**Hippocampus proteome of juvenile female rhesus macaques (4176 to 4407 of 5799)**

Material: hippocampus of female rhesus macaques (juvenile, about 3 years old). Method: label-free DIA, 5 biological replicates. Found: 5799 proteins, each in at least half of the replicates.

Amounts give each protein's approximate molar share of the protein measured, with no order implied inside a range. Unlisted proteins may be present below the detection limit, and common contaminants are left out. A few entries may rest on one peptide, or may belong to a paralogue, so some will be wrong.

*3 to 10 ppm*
id,protein_name
A0A1D5Q5Y3,
A0A1D5Q7P0,
A0A1D5Q7V1,
A0A1D5Q7W8,
A0A1D5Q8S7,
A0A1D5Q9J4,
A0A1D5QAY6,
A0A1D5QBE1,
A0A1D5QGA5,
A0A1D5QIE6,
A0A1D5QIK6,
A0A1D5QJ08,
A0A1D5QJ95,
A0A1D5QLS7,
A0A1D5QM68,
A0A1D5QM85,
A0A1D5QSN9,
A0A1D5QU46,
A0A1D5QXN0,
A0A1D5QYW4,
A0A1D5QZM6,
A0A1D5R169,
A0A1D5R3J7,
A0A1D5R6Y2,
A0A1D5R857,
A0A1D5RFM4,
A0A1D5RIV1,
A0A1D5RK09,
AASS,"Alpha-aminoadipic semialdehyde synthase, mitochondrial"
ABCB9,ABC-type oligopeptide transporter ABCB9
ABL2,Tyrosine-protein kinase
ACOX1,Acyl-coenzyme A oxidase
ACP6,Lysophosphatidic acid phosphatase type 6
ACVR1,Serine/threonine-protein kinase receptor
ADCK1,AarF domain-containing protein kinase 1
ADCY8,Adenylate cyclase type 8
ADIC,Complement C1q subcomponent subunit A
AKT1,RAC-alpha serine/threonine-protein kinase
AMPD3,AMP deaminase
AMT,Aminomethyltransferase
ANTXR1,Anthrax toxin receptor 1
ARB2A,ARB2 cotranscriptional regulator A
ARFIP1,ADP ribosylation factor interacting protein 1
ARRB2,Beta-arrestin-2
ASAP2,"ArfGAP with SH3 domain, ankyrin repeat and PH domain 2"
ATG2A,Autophagy related 2A
ATP2C1,Calcium-transporting ATPase
BCAS2,Pre-mRNA-splicing factor SPF27
BCAT2,Branched-chain-amino-acid aminotransferase
C12H2orf69,Chromosome 12 C2orf69 homolog
C17orf61,Transmembrane protein 256
C1H1orf146,BTB/POZ domain-containing protein 8
C2CD4C,C2 calcium-dependent domain-containing protein 4C
C7orf55,Protein FMC1 homolog
CA8,Carbonic anhydrase
CAMLG,Guided entry of tail-anchored proteins factor
CAMSAP1,Calmodulin-regulated spectrin-associated protein 1
CAPN5,Calpain-5
CD2BP2,CD2 cytoplasmic tail binding protein 2
CDH20,Cadherin-20
CDK14,Cyclin-dependent kinase 14
CHD5,Chromodomain helicase DNA binding protein 5
CHID1,Chitinase domain-containing protein 1
CNTNAP4,Contactin-associated protein-like 4 isoform 1
COG6,Conserved oligomeric Golgi complex subunit 6
COMMD9,COMM domain containing 9
CSNK1E,non-specific serine/threonine protein kinase
CTBP2,C-terminal-binding protein 2
CUL7,Large ribosomal subunit protein uL2m
CYGB,Cytoglobin
CYP27A1,Cytochrome P450 family 27 subfamily A member 1
DAP,Death-associated protein 1
DCAKD,Dephospho-CoA kinase domain-containing protein
DHCR24,Delta(24)-sterol reductase
DNLZ,DNL-type zinc finger
DNPH1,2'-deoxynucleoside 5'-phosphate N-hydrolase 1
DPP7,Dipeptidyl peptidase 2
DYRK1A,Dual specificity tyrosine-phosphorylation-regulated kinase 1A
EEPD1,Endonuclease/exonuclease/phosphatase family domain-containing protein 1
EFNB3,Ephrin-B3
EGK_01275,Acyl-coenzyme A thioesterase THEM4
EGK_04242,Serine/threonine-protein kinase TAO3
EGK_05656,Sulfotransferase
EGK_06721,Teneurin-4
EGK_08235,Transient receptor potential cation channel subfamily V member 2
EGK_09740,protein-serine/threonine phosphatase
EGK_10058,G-protein coupled receptors family 1 profile domain-containing protein
EGK_10340,Kelch-like protein 26
EGK_10594,Leucine-rich repeat and fibronectin type III domain-containing protein 1
EGK_11809,Histidine-rich glycoprotein
EGK_13748,Large ribosomal subunit protein bL32m
EGK_16402,Zinc finger RNA-binding protein
EGK_17428,"Creatine kinase U-type, mitochondrial"
EGK_17842,Protein unc-45 homolog A
EGK_18954,Transcription elongation factor
EGK_19037,RPE-spondin
EGK_19207,NudC domain-containing protein 1
ENOSF1,Mitochondrial enolase superfamily member 1
F6PWV4,
F6VB85,
F6VZ47,
F6ZGN9,
F6ZV06,
F7AGN0,
F7BET0,
F7BKH1,
F7CMI5,
F7CVA5,
F7EBS1,
F7FDP9,
F7HGY1,Family with sequence similarity 120 member A opposite strand
F7HH24,
F7HPD6,
FADD,FAS-associated death domain protein
FAIM,Fas apoptotic inhibitory molecule 1
FAM120C,Family with sequence similarity 120 member C
FERMT3,FERM domain containing kindlin 3
FHL2,Four and a half LIM domains 2
FLRT3,Leucine-rich repeat transmembrane protein FLRT3
FRZB,Secreted frizzled-related protein 3
G7MIC8,
G7MP87,
GAB1,GRB2 associated binding protein 1
GALNT16,Polypeptide N-acetylgalactosaminyltransferase
GAR1,H/ACA ribonucleoprotein complex subunit
GATB,"Glutamyl-tRNA(Gln) amidotransferase subunit B, mitochondrial"
GNG8,Guanine nucleotide-binding protein subunit gamma
GRM5,Metabotropic glutamate receptor 5
ITGA1,Integrin alpha-1
ITGB2,Integrin beta
ITSN2,Intersectin 2
KBTBD3,Kelch repeat and BTB domain containing 3
KIAA1191,Putative monooxygenase p33MONOX
KLK6,Kallikrein-6 isoform A preproprotein
LGALS8,Galectin
LINGO2,Leucine rich repeat and Ig domain containing 2
LMTK2,Serine/threonine-protein kinase LMTK2
LOC114669765,Sulfotransferase
LOC716161,"Protein SCO2 homolog, mitochondrial"
LPCAT1,Lysophosphatidylcholine acyltransferase 1
LPCAT3,Lysophospholipid acyltransferase 5
LRFN4,Leucine-rich repeat and fibronectin type-III domain-containing protein 4
LRRC20,Leucine rich repeat containing 20
LRTM2,Leucine-rich repeat and transmembrane domain-containing protein 2
LTN1,E3 ubiquitin-protein ligase listerin
MAGOH,Protein mago nashi homolog
MAP1A,Microtubule-associated protein 1A
MCTP1,Multiple C2 and transmembrane domain-containing protein 1
MCU,Calcium uniporter protein
MEIKIN,Long-chain-fatty-acid--CoA ligase
MERTK,Tyrosine-protein kinase Mer
MINDY1,Ubiquitin carboxyl-terminal hydrolase
MINDY3,Ubiquitin carboxyl-terminal hydrolase MINDY
MRPS25,Small ribosomal subunit protein mS25
MRPS31,Small ribosomal subunit protein mS31
MRPS35,"28S ribosomal protein S35, mitochondrial isoform 1"
MTR,Methionine synthase
MVB12B,Multivesicular body subunit 12B
MYCBP2,E3 ubiquitin-protein ligase MYCBP2
NDUFAF7,Protein arginine methyltransferase NDUFAF7
NDUFAF8,NADH:ubiquinone oxidoreductase complex assembly factor 8
NF2,"NF2, moesin-ezrin-radixin like (MERLIN) tumor suppressor"
NRDC,Nardilysin convertase
NRIP3,Nuclear receptor-interacting protein 3
NUP43,Nucleoporin 43
OSBPL8,Oxysterol-binding protein
PCNA,DNA sliding clamp PCNA
PDCL,Phosducin-like protein
PGAM2,Phosphoglycerate mutase
PIGS,Phosphatidylinositol glycan anchor biosynthesis class S
PIK3C2B,Phosphatidylinositol-4-phosphate 3-kinase catalytic subunit type 2 beta
POLR2L,"DNA-directed RNA polymerases I, II, and III subunit RPABC5"
PPFIA1,PTPRF interacting protein alpha 1
PPP6R1,Protein phosphatase 6 regulatory subunit 1
PRKAB2,5'-AMP-activated protein kinase subunit beta-2
PRKAG1,5'-AMP-activated protein kinase subunit gamma-1
PRRC2C,Proline rich coiled-coil 2C
PSMD10,26S proteasome non-ATPase regulatory subunit 10
PSME2,Proteasome activator complex subunit 2
PTPN2,Tyrosine-protein phosphatase non-receptor type
RAB26,small monomeric GTPase
RALGAPB,Ral GTPase-activating protein subunit beta
RBKS,Ribokinase
RGS6,Regulator of G protein signaling 6
RHBDD2,Rhomboid domain-containing protein 2
RNF11,RING finger protein 11
ROBO1,Roundabout guidance receptor 1
SAMD14,Sterile alpha motif domain containing 14
SEC11C,Signal peptidase complex catalytic subunit SEC11
SEMA5A,Semaphorin-5A
SH3PXD2A,SH3 and PX domain-containing protein 2B
SHPK,Sedoheptulokinase
SKIC2,Superkiller complex protein 2
SKIC3,Superkiller complex protein 3
SLC12A6,Solute carrier family 12 member 6
SLC16A7,Monocarboxylate transporter 2
SLC23A2,Solute carrier family 23 member 2
SLC7A3,Solute carrier family 7 member 3
SMARCA5,"SWI/SNF related, matrix associated, actin dependent regulator of chromatin, subfamily a, member 5"
SMG5,Nonsense-mediated mRNA decay factor
SNX11,Sorting nexin-11
SORBS3,Vinexin
SOS2,SOS Ras/Rho guanine nucleotide exchange factor 2
SPATA2L,Spermatogenesis-associated protein 2-like protein
SRRM1,Serine and arginine repetitive matrix 1
STARD10,StAR related lipid transfer domain containing 10
STARD7,"StAR-related lipid transfer protein 7, mitochondrial"
STAT3,Signal transducer and activator of transcription
STAU2,Double-stranded RNA-binding protein Staufen homolog 2
STX5,Syntaxin-5
SWAP70,Switch-associated protein 70
TACC2,Transforming acidic coiled-coil containing protein 2
TANGO2,Transport and golgi organization 2 homolog
TAOK2,Serine/threonine-protein kinase TAO2
TBC1D9B,TBC1 domain family member 9B
TCEAL6,Transcription elongation factor A like 6
TFCP2,Transcription factor CP2
TM7SF2,Delta(14)-sterol reductase TM7SF2
TOMM34,Mitochondrial import receptor subunit TOM34
TRAPPC9,Trafficking protein particle complex subunit 9
TRIM25,E3 ubiquitin/ISG15 ligase TRIM25
UBAC1,UBA domain containing 1
UBE2Q1,E2 ubiquitin-conjugating enzyme
ULK3,Serine/threonine-protein kinase ULK3
USP13,Ubiquitin carboxyl-terminal hydrolase
VPS37B,VPS37B subunit of ESCRT-I
VPS39,VPS39 subunit of HOPS complex
WIPF1,WAS/WASL interacting protein family member 1
YARS2,Tyrosine--tRNA ligase
YOD1,Ubiquitin thioesterase OTU
YPEL5,Protein yippee-like
ZMPSTE24,CAAX prenyl protease